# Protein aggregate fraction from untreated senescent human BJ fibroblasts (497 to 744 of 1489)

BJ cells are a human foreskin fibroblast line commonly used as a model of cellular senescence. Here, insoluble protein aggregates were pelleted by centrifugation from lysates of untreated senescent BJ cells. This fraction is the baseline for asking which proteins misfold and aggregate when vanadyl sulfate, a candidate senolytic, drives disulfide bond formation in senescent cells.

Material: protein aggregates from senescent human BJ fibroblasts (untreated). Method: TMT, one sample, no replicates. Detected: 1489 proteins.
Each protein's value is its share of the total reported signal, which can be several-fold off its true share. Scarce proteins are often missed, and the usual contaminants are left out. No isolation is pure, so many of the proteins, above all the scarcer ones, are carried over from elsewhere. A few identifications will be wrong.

Collagen alpha-1(XII) chain (COL12A1) [Q99715]: 0.021%, annotated in: secreted and extracellular space; Calpain small subunit 1 (CAPNS1) [P04632]: 0.021%, annotated in: cytoplasm and cell membrane; Nucleosome assembly protein 1-like 1 (NAP1L1) [P55209]: 0.021%, annotated in: nucleus and melanosome; ADP-ribosylation factor 6 (ARF6) [P62330]: 0.021%, annotated in: cytoplasm and cytosol; Eukaryotic translation initiation factor 1 (EIF1) [P41567]: 0.021%, annotated in: cytoplasm; Large ribosomal subunit protein eL22 (RPL22) [P35268]: 0.021%, annotated in: cytoplasm; Thioredoxin-dependent peroxide reductase, mitochondrial (PRDX3) [P30048]: 0.02%, annotated in: mitochondrion and cytoplasm; Large ribosomal subunit protein uL29 (RPL35) [P42766]: 0.02%, annotated in: cytoplasm; Large ribosomal subunit protein uL2 (RPL8) [P62917]: 0.02%, annotated in: cytoplasm; Phosphoglucomutase-1 (PGM1) [P36871]: 0.02%, annotated in: cytoplasm; Heterogeneous nuclear ribonucleoprotein L (HNRNPL) [P14866]: 0.02%, annotated in: nucleus and nucleoplasm; Serine-threonine kinase receptor-associated protein (STRAP) [Q9Y3F4]: 0.02%, annotated in: cytoplasm and nucleus.
Reticulocalbin-3 (RCN3) [Q96D15]: 0.02%, annotated in: endoplasmic reticulum; Thioredoxin domain-containing protein 17 (TXNDC17) [Q9BRA2]: 0.02%, annotated in: cytoplasm; Actin-related protein 2 (ACTR2) [P61160]: 0.02%, annotated in: cytoplasm and cytoskeleton; Atlastin-3 (ATL3) [Q6DD88]: 0.02%, annotated in: endoplasmic reticulum; Membrane-associated progesterone receptor component 1 (PGRMC1) [O00264]: 0.019%, annotated in: microsome membrane and smooth endoplasmic reticulum membrane; Electron transfer flavoprotein subunit alpha, mitochondrial (ETFA) [P13804]: 0.019%, annotated in: mitochondrion; Protein S100-A10 (S100A10) [P60903]: 0.019%; Protein SET (SET) [Q01105]: 0.019%, annotated in: cytoplasm and cytosol; Ganglioside GM2 activator (GM2A) [P17900]: 0.019%, annotated in: lysosome; T-complex protein 1 subunit gamma (CCT3) [P49368]: 0.019%, annotated in: cytoplasm; Alpha-aminoadipic semialdehyde dehydrogenase (ALDH7A1) [P49419]: 0.019%, annotated in: cytoplasm and cytosol; Aspartyl/asparaginyl beta-hydroxylase (ASPH) [Q12797]: 0.019%, annotated in: endoplasmic reticulum and sarcoplasmic reticulum membrane.
Matrin-3 (MATR3) [P43243]: 0.019%, annotated in: nucleus; BAG family molecular chaperone regulator 2 (BAG2) [O95816]: 0.019%; Eukaryotic translation initiation factor 2 subunit 3 (EIF2S3) [P41091]: 0.019%, annotated in: cytoplasm and cytosol; AP-2 complex subunit sigma (AP2S1) [P53680]: 0.019%, annotated in: cell membrane and membrane; Protein RER1 (RER1) [O15258]: 0.019%, annotated in: Golgi; Nicotinamide N-methyltransferase (NNMT) [P40261]: 0.018%, annotated in: cytoplasm; Collagen alpha-1(VI) chain (COL6A1) [P12109]: 0.018%, annotated in: secreted and extracellular space; T-complex protein 1 subunit epsilon (CCT5) [P48643]: 0.018%, annotated in: cytoplasm and cytoskeleton; Tripeptidyl-peptidase 1 (TPP1) [O14773]: 0.018%, annotated in: lysosome and melanosome; Rho-related GTP-binding protein RhoG (RHOG) [P84095]: 0.018%, annotated in: cell membrane; Eukaryotic translation initiation factor 3 subunit K (EIF3K) [Q9UBQ5]: 0.018%, annotated in: nucleus and cytoplasm; NPC intracellular cholesterol transporter 2 (NPC2) [P61916]: 0.018%, annotated in: secreted and endoplasmic reticulum.
Eukaryotic peptide chain release factor subunit 1 (ETF1) [P62495]: 0.018%, annotated in: cytoplasm; Lysosomal protective protein (CTSA) [P10619]: 0.018%, annotated in: lysosome; BOS complex subunit NOMO3 (NOMO3) [P69849]: 0.018%, annotated in: endoplasmic reticulum; Heterogeneous nuclear ribonucleoprotein F (HNRNPF) [P52597]: 0.018%, annotated in: nucleus and nucleoplasm; Ubiquitin-conjugating enzyme E2 N (UBE2N) [P61088]: 0.018%, annotated in: nucleus and cytoplasm; Prenylcysteine oxidase 1 (PCYOX1) [Q9UHG3]: 0.018%, annotated in: lysosome; Probable glutathione peroxidase 8 (GPX8) [Q8TED1]: 0.017%, annotated in: membrane; Argininosuccinate synthase (ASS1) [P00966]: 0.017%, annotated in: cytoplasm and cytosol; Eukaryotic translation initiation factor 2 subunit 1 (EIF2S1) [P05198]: 0.017%, annotated in: cytoplasm and stress granule; Eukaryotic translation initiation factor 3 subunit G (EIF3G) [O75821]: 0.017%, annotated in: cytoplasm and nucleus; Ubiquitin-like protein ISG15 (ISG15) [P05161]: 0.017%, annotated in: cytoplasm and secreted; Vesicle-associated membrane protein 3 (VAMP3) [Q15836]: 0.017%, annotated in: early endosome membrane and recycling endosome membrane.
HLA class I histocompatibility antigen, A alpha chain (HLA-A) [P04439]: 0.017%, annotated in: cell membrane and endoplasmic reticulum; Adenylate kinase isoenzyme 1 (AK1) [P00568]: 0.017%, annotated in: cytoplasm; Protein ERGIC-53 (LMAN1) [P49257]: 0.017%, annotated in: endoplasmic reticulum and Golgi; Heterogeneous nuclear ribonucleoprotein H3 (HNRNPH3) [P31942]: 0.017%, annotated in: nucleus; Plasminogen activator inhibitor 2 (SERPINB2) [P05120]: 0.017%, annotated in: cytoplasm and secreted; Persulfide dioxygenase ETHE1, mitochondrial (ETHE1) [O95571]: 0.017%, annotated in: cytoplasm and nucleus; AP-1 complex subunit mu-1 (AP1M1) [Q9BXS5]: 0.017%, annotated in: Golgi and cytoplasmic vesicle; Eukaryotic translation initiation factor 3 subunit J (EIF3J) [O75822]: 0.016%, annotated in: cytoplasm; Glutaminase kidney isoform, mitochondrial (GLS) [O94925]: 0.016%, annotated in: mitochondrion and cytoplasm; Serine/threonine-protein phosphatase 2A 65 kDa regulatory subunit A alpha isoform (PPP2R1A) [P30153]: 0.016%, annotated in: cytoplasm and nucleus; Vesicle-associated membrane protein-associated protein A (VAPA) [Q9P0L0]: 0.016%, annotated in: endoplasmic reticulum and cell membrane; Large ribosomal subunit protein eL19 (RPL19) [P84098]: 0.016%, annotated in: cytoplasm.
RNA transcription, translation and transport factor protein (RTRAF) [Q9Y224]: 0.016%, annotated in: nucleus and cytoplasm; Nexilin (NEXN) [Q0ZGT2]: 0.016%, annotated in: cytoplasm and cytoskeleton; Acidic leucine-rich nuclear phosphoprotein 32 family member A (ANP32A) [P39687]: 0.016%, annotated in: nucleus and cytoplasm; Eukaryotic translation initiation factor 4E (EIF4E) [P06730]: 0.016%, annotated in: cytoplasm and p-body; Early endosome antigen 1 (EEA1) [Q15075]: 0.016%, annotated in: cytoplasm and early endosome membrane; Cystatin-B (CSTB) [P04080]: 0.016%, annotated in: cytoplasm and nucleus; Large ribosomal subunit protein eL43 (RPL37A) [P61513]: 0.016%, annotated in: cytoplasm; PRA1 family protein 3 (ARL6IP5) [O75915]: 0.016%, annotated in: endoplasmic reticulum and cell membrane; Adipocyte plasma membrane-associated protein (APMAP) [Q9HDC9]: 0.016%, annotated in: membrane; Small ribosomal subunit protein eS27 (RPS27) [P42677]: 0.015%, annotated in: cytoplasm and nucleus; UV excision repair protein RAD23 homolog B (RAD23B) [P54727]: 0.015%, annotated in: nucleus and cytoplasm; DnaJ homolog subfamily B member 11 (DNAJB11) [Q9UBS4]: 0.015%, annotated in: endoplasmic reticulum.
Heat shock protein 105 kDa (HSPH1) [Q92598]: 0.015%, annotated in: cytoplasm; Membrane-associated progesterone receptor component 2 (PGRMC2) [O15173]: 0.015%, annotated in: membrane and nucleus; Ubiquitin-conjugating enzyme E2 L3 (UBE2L3) [P68036]: 0.015%, annotated in: nucleus and cytoplasm; Polyadenylate-binding protein 4 (PABPC4) [Q13310]: 0.015%, annotated in: cytoplasm; Nuclear transport factor 2 (NUTF2) [P61970]: 0.015%, annotated in: cytoplasm and cytosol; Sodium/potassium-transporting ATPase subunit beta-3 (ATP1B3) [P54709]: 0.015%, annotated in: apical cell membrane and basolateral cell membrane; 3-ketoacyl-CoA thiolase, peroxisomal (ACAA1) [P09110]: 0.015%, annotated in: peroxisome; 6-phosphogluconate dehydrogenase, decarboxylating (PGD) [P52209]: 0.015%, annotated in: cytoplasm; cAMP-dependent protein kinase catalytic subunit alpha (PRKACA) [P17612]: 0.015%, annotated in: cytoplasm and cell membrane; Calponin-1 (CNN1) [P51911]: 0.015%; Small ubiquitin-related modifier 2 (SUMO2) [P61956]: 0.015%, annotated in: nucleus and pml body; Glutathione S-transferase kappa 1 (GSTK1) [Q9Y2Q3]: 0.015%, annotated in: peroxisome.
Histone H4 (H4C1) [P62805]: 0.015%, annotated in: nucleus and chromosome; Dynein light chain 2, cytoplasmic (DYNLL2) [Q96FJ2]: 0.015%, annotated in: cytoplasm and cytoskeleton; Neuroplastin (NPTN) [Q9Y639]: 0.014%, annotated in: cell membrane and postsynaptic density; Sarcoplasmic/endoplasmic reticulum calcium ATPase 2 (ATP2A2) [P16615]: 0.014%, annotated in: endoplasmic reticulum and sarcoplasmic reticulum membrane; Large ribosomal subunit protein eL13 (RPL13) [P26373]: 0.014%, annotated in: cytoplasm; Acidic leucine-rich nuclear phosphoprotein 32 family member B (ANP32B) [Q92688]: 0.014%, annotated in: nucleus and cytoplasm; Translocon-associated protein subunit delta (SSR4) [P51571]: 0.014%, annotated in: endoplasmic reticulum; Guanine nucleotide-binding protein G(I)/G(S)/G(O) subunit gamma-12 (GNG12) [Q9UBI6]: 0.014%, annotated in: cell membrane; Hsp90 co-chaperone Cdc37 (CDC37) [Q16543]: 0.014%, annotated in: cytoplasm; 26S proteasome non-ATPase regulatory subunit 2 (PSMD2) [Q13200]: 0.014%; Myotrophin (MTPN) [P58546]: 0.014%, annotated in: cytoplasm and nucleus; Hsc70-interacting protein (ST13) [P50502]: 0.014%, annotated in: cytoplasm.
Prolyl 3-hydroxylase 1 (P3H1) [Q32P28]: 0.014%, annotated in: endoplasmic reticulum and secreted; Heterogeneous nuclear ribonucleoprotein U-like protein 2 (HNRNPUL2) [Q1KMD3]: 0.014%, annotated in: nucleus; ATP-dependent RNA helicase A (DHX9) [Q08211]: 0.013%, annotated in: nucleus and nucleoplasm; Puromycin-sensitive aminopeptidase (NPEPPS) [P55786]: 0.013%, annotated in: cytoplasm and cytosol; Hexokinase-1 (HK1) [P19367]: 0.013%, annotated in: mitochondrion and cytoplasm; Retinol dehydrogenase 10 (RDH10) [Q8IZV5]: 0.013%, annotated in: microsome membrane and endoplasmic reticulum; Phosphatidylinositol 4-phosphate 3-kinase C2 domain-containing subunit alpha (PIK3C2A) [O00443]: 0.013%, annotated in: cell membrane and cytoplasmic vesicle; DnaJ homolog subfamily A member 2 (DNAJA2) [O60884]: 0.013%, annotated in: membrane; HLA class I histocompatibility antigen, B alpha chain (HLA-B) [P01889]: 0.013%, annotated in: cell membrane and endoplasmic reticulum; UDP-glucose:glycoprotein glucosyltransferase 1 (UGGT1) [Q9NYU2]: 0.013%, annotated in: endoplasmic reticulum; Peptidyl-prolyl cis-trans isomerase FKBP2 (FKBP2) [P26885]: 0.013%, annotated in: endoplasmic reticulum; Glutamine--fructose-6-phosphate aminotransferase [isomerizing] 1 (GFPT1) [Q06210]: 0.013%.
CD9 antigen (CD9) [P21926]: 0.013%, annotated in: cell membrane and membrane; Vesicle-associated membrane protein 2 (VAMP2) [P63027]: 0.013%, annotated in: cytoplasmic vesicle and secretory vesicle; Stomatin (STOM) [P27105]: 0.013%, annotated in: cell membrane and cytoplasm; SH3 domain-binding glutamic acid-rich-like protein 3 (SH3BGRL3) [Q9H299]: 0.013%, annotated in: cytoplasm and cytosol; Ras-related protein Ral-A (RALA) [P11233]: 0.013%, annotated in: cell membrane and cleavage furrow; N-acetylneuraminate-9-phosphate synthase (NANS) [Q9NR45]: 0.013%; Surfeit locus protein 4 (SURF4) [O15260]: 0.013%, annotated in: endoplasmic reticulum and Golgi; Ubiquitin-like protein NEDD8 (NEDD8) [Q15843]: 0.013%, annotated in: nucleus; Programmed cell death protein 6 (PDCD6) [O75340]: 0.013%, annotated in: endoplasmic reticulum and cytoplasmic vesicle; Elongin-B (ELOB) [Q15370]: 0.013%, annotated in: nucleus; Lactadherin (MFGE8) [Q08431]: 0.013%, annotated in: membrane and secreted; Coronin-1B (CORO1B) [Q9BR76]: 0.013%, annotated in: cytoplasm and cytoskeleton.
Protein arginine N-methyltransferase 1 (PRMT1) [Q99873]: 0.013%, annotated in: nucleus and nucleoplasm; 2,4-dienoyl-CoA reductase [(3E)-enoyl-CoA-producing], mitochondrial (DECR1) [Q16698]: 0.012%, annotated in: mitochondrion; Transcription intermediary factor 1-beta (TRIM28) [Q13263]: 0.012%, annotated in: nucleus; Cellular retinoic acid-binding protein 2 (CRABP2) [P29373]: 0.012%, annotated in: cytoplasm and endoplasmic reticulum; Catenin alpha-1 (CTNNA1) [P35221]: 0.012%, annotated in: cytoplasm and cytoskeleton; RNA-binding motif protein, X chromosome (RBMX) [P38159]: 0.012%, annotated in: nucleus; Cullin-associated NEDD8-dissociated protein 1 (CAND1) [Q86VP6]: 0.012%, annotated in: cytoplasm and nucleus; Ras-related protein Rab-23 (RAB23) [Q9ULC3]: 0.012%, annotated in: cell membrane and cytoplasm; Adipogenesis regulatory factor (ADIRF) [Q15847]: 0.012%, annotated in: nucleus; Prostaglandin E synthase 3 (PTGES3) [Q15185]: 0.012%, annotated in: cytoplasm; Ankycorbin (RAI14) [Q9P0K7]: 0.012%, annotated in: cytoplasm and cytoskeleton; Ubiquitin thioesterase OTUB1 (OTUB1) [Q96FW1]: 0.012%, annotated in: cytoplasm.
Histone H1.4 (H1-4) [P10412]: 0.012%, annotated in: nucleus and chromosome; Nucleobindin-2 (NUCB2) [P80303]: 0.011%, annotated in: Golgi and membrane; Phosphoserine aminotransferase (PSAT1) [Q9Y617]: 0.011%; Polypeptide N-acetylgalactosaminyltransferase 2 (GALNT2) [Q10471]: 0.011%, annotated in: Golgi and secreted; Vesicle-associated membrane protein-associated protein B/C (VAPB) [O95292]: 0.011%, annotated in: endoplasmic reticulum; Protein NOXP20 (FAM114A1) [Q8IWE2]: 0.011%, annotated in: cytoplasm; Pyruvate dehydrogenase E1 component subunit alpha, somatic form, mitochondrial (PDHA1) [P08559]: 0.011%, annotated in: mitochondrion; Protein-L-isoaspartate(D-aspartate) O-methyltransferase (PCMT1) [P22061]: 0.011%, annotated in: cytoplasm and cytosol; Probable ATP-dependent RNA helicase DDX17 (DDX17) [Q92841]: 0.011%, annotated in: nucleus and nucleolus; Cytochrome c oxidase subunit NDUFA4 (NDUFA4) [O00483]: 0.011%, annotated in: mitochondrion; Copine-3 (CPNE3) [O75131]: 0.011%, annotated in: nucleus and cytoplasm; Progranulin (GRN) [P28799]: 0.011%, annotated in: secreted and lysosome.
Protein canopy homolog 2 (CNPY2) [Q9Y2B0]: 0.011%, annotated in: endoplasmic reticulum; Valine--tRNA ligase (VARS1) [P26640]: 0.011%; Chondroitin sulfate proteoglycan 4 (CSPG4) [Q6UVK1]: 0.011%, annotated in: cell membrane and apical cell membrane; Ras GTPase-activating protein-binding protein 1 (G3BP1) [Q13283]: 0.01%, annotated in: cytoplasm and cytosol; Signal recognition particle 9 kDa protein (SRP9) [P49458]: 0.01%, annotated in: cytoplasm; Signal recognition particle subunit SRP72 (SRP72) [O76094]: 0.01%, annotated in: cytoplasm and endoplasmic reticulum; A-kinase anchor protein 12 (AKAP12) [Q02952]: 0.01%, annotated in: cytoplasm and cell cortex; Microtubule-associated protein RP/EB family member 1 (MAPRE1) [Q15691]: 0.01%, annotated in: cytoplasm and cytoskeleton; T-complex protein 1 subunit zeta (CCT6A) [P40227]: 0.01%, annotated in: cytoplasm; Reticulon-3 (RTN3) [O95197]: 0.01%, annotated in: endoplasmic reticulum and Golgi; DNA-dependent protein kinase catalytic subunit (PRKDC) [P78527]: 0.01%, annotated in: nucleus and nucleolus; Transmembrane emp24 domain-containing protein 4 (TMED4) [Q7Z7H5]: 0.01%, annotated in: endoplasmic reticulum.
Mesencephalic astrocyte-derived neurotrophic factor (MANF) [P55145]: 0.01%, annotated in: secreted and endoplasmic reticulum; PDZ and LIM domain protein 7 (PDLIM7) [Q9NR12]: 0.01%, annotated in: cytoplasm and cytoskeleton; GTP:AMP phosphotransferase AK3, mitochondrial (AK3) [Q9UIJ7]: 0.01%, annotated in: mitochondrion; RuvB-like 1 (RUVBL1) [Q9Y265]: 0.01%, annotated in: nucleus and nucleoplasm; Reticulocalbin-2 (RCN2) [Q14257]: 0.01%, annotated in: endoplasmic reticulum; Microtubule-associated protein 1A (MAP1A) [P78559]: 0.01%, annotated in: cytoplasm and cytoskeleton; RNA-splicing ligase RtcB homolog (RTCB) [Q9Y3I0]: 0.01%, annotated in: nucleus and cytoplasm; Beta-2-microglobulin (B2M) [P61769]: 0.01%, annotated in: secreted and cell surface; Golgi apparatus protein 1 (GLG1) [Q92896]: 0.0099%, annotated in: Golgi and cytoplasm; C-type mannose receptor 2 (MRC2) [Q9UBG0]: 0.0099%, annotated in: membrane; ATPase inhibitor, mitochondrial (ATP5IF1) [Q9UII2]: 0.0098%, annotated in: mitochondrion; ADP-ribosylation factor-like protein 1 (ARL1) [P40616]: 0.0097%, annotated in: Golgi and membrane.
ERO1-like protein alpha (ERO1A) [Q96HE7]: 0.0096%, annotated in: endoplasmic reticulum and Golgi; PALM2-AKAP2 fusion protein (PALM2AKAP2) [Q9Y2D5]: 0.0096%, annotated in: apical cell membrane; Inactive tyrosine-protein kinase 7 (PTK7) [Q13308]: 0.0096%, annotated in: membrane and cell junction; Rho GTPase-activating protein 1 (ARHGAP1) [Q07960]: 0.0096%, annotated in: cytoplasm; Asparagine--tRNA ligase, cytoplasmic (NARS1) [O43776]: 0.0096%, annotated in: cytoplasm; Prohibitin 1 (PHB1) [P35232]: 0.0095%, annotated in: mitochondrion and nucleus; Platelet-activating factor acetylhydrolase IB subunit alpha2 (PAFAH1B2) [P68402]: 0.0095%, annotated in: cytoplasm; Probable ATP-dependent RNA helicase DDX5 (DDX5) [P17844]: 0.0095%, annotated in: nucleus and nucleolus; Eukaryotic translation initiation factor 4H (EIF4H) [Q15056]: 0.0095%, annotated in: cytoplasm and perinuclear region; Bifunctional glutamate/proline--tRNA ligase (EPRS1) [P07814]: 0.0094%, annotated in: cytoplasm and cytosol; Peptidyl-prolyl cis-trans isomerase FKBP7 (FKBP7) [Q9Y680]: 0.0094%, annotated in: endoplasmic reticulum; Creatine kinase B-type (CKB) [P12277]: 0.0093%, annotated in: cytoplasm and cytosol.
Aldo-keto reductase family 1 member A1 (AKR1A1) [P14550]: 0.0093%, annotated in: cytoplasm and cytosol; Proteasome activator complex subunit 1 (PSME1) [Q06323]: 0.0093%; Tryptophan--tRNA ligase, cytoplasmic (WARS1) [P23381]: 0.0093%, annotated in: cytoplasm; Proteasome activator complex subunit 2 (PSME2) [Q9UL46]: 0.0092%; Dihydrolipoyllysine-residue succinyltransferase component of 2-oxoglutarate dehydrogenase complex, mitochondrial (DLST) [P36957]: 0.0092%, annotated in: mitochondrion and nucleus; Peptidyl-prolyl cis-trans isomerase C (PPIC) [P45877]: 0.0092%, annotated in: cytoplasm; Enoyl-CoA hydratase, mitochondrial (ECHS1) [P30084]: 0.0092%, annotated in: mitochondrion; Mitochondrial fission 1 protein (FIS1) [Q9Y3D6]: 0.0091%, annotated in: mitochondrion and peroxisome; ATP-dependent RNA helicase DDX1 (DDX1) [Q92499]: 0.0091%, annotated in: nucleus and cytoplasm; Malectin (MLEC) [Q14165]: 0.0091%, annotated in: endoplasmic reticulum; Ribosome maturation protein SBDS (SBDS) [Q9Y3A5]: 0.0091%, annotated in: cytoplasm and nucleus; Spectrin alpha chain, non-erythrocytic 1 (SPTAN1) [Q13813]: 0.0091%, annotated in: cytoplasm and cytoskeleton.
HLA class I histocompatibility antigen, C alpha chain (HLA-C) [P10321]: 0.0091%, annotated in: cell membrane and endoplasmic reticulum; Cartilage-associated protein (CRTAP) [O75718]: 0.0091%, annotated in: secreted and extracellular space; Amino acid transporter heavy chain SLC3A2 (SLC3A2) [P08195]: 0.009%, annotated in: apical cell membrane and cell membrane; S-phase kinase-associated protein 1 (SKP1) [P63208]: 0.009%; RNA-binding protein Raly (RALY) [Q9UKM9]: 0.0089%, annotated in: nucleus; Nucleosome assembly protein 1-like 4 (NAP1L4) [Q99733]: 0.0089%, annotated in: nucleus and cytoplasm; Dipeptidyl peptidase 1 (CTSC) [P53634]: 0.0089%, annotated in: lysosome; Nicotinamide phosphoribosyltransferase (NAMPT) [P43490]: 0.0089%, annotated in: nucleus and cytoplasm; RNA-binding protein FUS (FUS) [P35637]: 0.0089%, annotated in: nucleus; Small ribosomal subunit protein uS19 (RPS15) [P62841]: 0.0089%, annotated in: cytoplasm; Small nuclear ribonucleoprotein Sm D2 (SNRPD2) [P62316]: 0.0088%, annotated in: cytoplasm and cytosol; Epsin-1 (EPN1) [Q9Y6I3]: 0.0087%, annotated in: cytoplasm and cell membrane.
4-trimethylaminobutyraldehyde dehydrogenase (ALDH9A1) [P49189]: 0.0087%, annotated in: cytoplasm and cytosol; Lysosome-associated membrane glycoprotein 1 (LAMP1) [P11279]: 0.0087%, annotated in: lysosome and endosome membrane; Alpha-centractin (ACTR1A) [P61163]: 0.0087%, annotated in: cytoplasm and cytoskeleton; Ran GTPase-activating protein 1 (RANGAP1) [P46060]: 0.0086%, annotated in: cytoplasm and nucleus; Stress-induced-phosphoprotein 1 (STIP1) [P31948]: 0.0085%, annotated in: cytoplasm and nucleus; eIF5-mimic protein 2 (BZW1) [Q7L1Q6]: 0.0085%; Small ribosomal subunit protein eS28 (RPS28) [P62857]: 0.0085%, annotated in: cytoplasm and cytosol; ATP-dependent RNA helicase DDX3X (DDX3X) [O00571]: 0.0085%, annotated in: cell membrane and nucleus; Lysosome-associated membrane glycoprotein 2 (LAMP2) [P13473]: 0.0084%, annotated in: lysosome and endosome membrane; Catenin delta-1 (CTNND1) [O60716]: 0.0084%, annotated in: cell junction and adherens junction; Catenin beta-1 (CTNNB1) [P35222]: 0.0084%, annotated in: cytoplasm and nucleus; Eukaryotic peptide chain release factor GTP-binding subunit ERF3A (GSPT1) [P15170]: 0.0083%.
Collagen alpha-2(VI) chain (COL6A2) [P12110]: 0.0083%, annotated in: secreted and extracellular space; Lumican (LUM) [P51884]: 0.0083%, annotated in: secreted and extracellular space; UDP-N-acetylhexosamine pyrophosphorylase (UAP1) [Q16222]: 0.0081%, annotated in: cytoplasm and cytosol; Synaptobrevin homolog YKT6 (YKT6) [O15498]: 0.008%, annotated in: cytoplasm and cytosol; Protein transport protein Sec23A (SEC23A) [Q15436]: 0.008%, annotated in: cytoplasmic vesicle and copii-coated vesicle membrane; D-dopachrome decarboxylase (DDT) [P30046]: 0.008%, annotated in: cytoplasm; Thioredoxin-related transmembrane protein 1 (TMX1) [Q9H3N1]: 0.008%, annotated in: endoplasmic reticulum and mitochondrion; Dehydrogenase/reductase SDR family member 7 (DHRS7) [Q9Y394]: 0.0079%, annotated in: endoplasmic reticulum; Epidermal growth factor receptor substrate 15 (EPS15) [P42566]: 0.0079%, annotated in: cytoplasm and cell membrane; Protein FAM162A (FAM162A) [Q96A26]: 0.0079%, annotated in: mitochondrion; Calpastatin (CAST) [P20810]: 0.0078%; UV excision repair protein RAD23 homolog A (RAD23A) [P54725]: 0.0078%, annotated in: nucleus.
Heterochromatin protein 1-binding protein 3 (HP1BP3) [Q5SSJ5]: 0.0078%, annotated in: nucleus and chromosome; Peptidyl-prolyl cis-trans isomerase FKBP1A (FKBP1A) [P62942]: 0.0078%, annotated in: cytoplasm and cytosol; Multifunctional procollagen lysine hydroxylase and glycosyltransferase LH3 (PLOD3) [O60568]: 0.0078%, annotated in: rough endoplasmic reticulum and endoplasmic reticulum; Signal peptide peptidase (HM13) [Q8TCT9]: 0.0078%, annotated in: endoplasmic reticulum and membrane; Histone H2A type 1-B/E (H2AC4) [P04908]: 0.0078%, annotated in: nucleus and chromosome; Phosphoacetylglucosamine mutase (PGM3) [O95394]: 0.0077%; Transmembrane emp24 domain-containing protein 2 (TMED2) [Q15363]: 0.0077%, annotated in: cytoplasmic vesicle membrane and cytoplasmic vesicle; Importin-5 (IPO5) [O00410]: 0.0077%, annotated in: cytoplasm and nucleus; Transmembrane 9 superfamily member 2 (TM9SF2) [Q99805]: 0.0077%, annotated in: endosome membrane and Golgi; cAMP-dependent protein kinase type I-alpha regulatory subunit (PRKAR1A) [P10644]: 0.0077%, annotated in: cell membrane; 6-phosphogluconolactonase (PGLS) [O95336]: 0.0077%, annotated in: cytoplasm; ELAV-like protein 1 (ELAVL1) [Q15717]: 0.0076%, annotated in: cytoplasm and nucleus.
Cyclin-G-associated kinase (GAK) [O14976]: 0.0076%, annotated in: cytoplasm and perinuclear region; Alpha-2-macroglobulin receptor-associated protein (LRPAP1) [P30533]: 0.0076%, annotated in: rough endoplasmic reticulum lumen and endoplasmic reticulum; Macrophage migration inhibitory factor (MIF) [P14174]: 0.0076%, annotated in: secreted and cytoplasm; ATP-dependent 6-phosphofructokinase, liver type (PFKL) [P17858]: 0.0076%, annotated in: cytoplasm; AP-1 complex subunit gamma-1 (AP1G1) [O43747]: 0.0076%, annotated in: Golgi and cytoplasmic vesicle; Sorting nexin-9 (SNX9) [Q9Y5X1]: 0.0076%, annotated in: cytoplasmic vesicle membrane and cell membrane; Procathepsin L (CTSL) [P07711]: 0.0075%, annotated in: lysosome and apical cell membrane; Eukaryotic translation initiation factor 4 gamma 3 (EIF4G3) [O43432]: 0.0075%.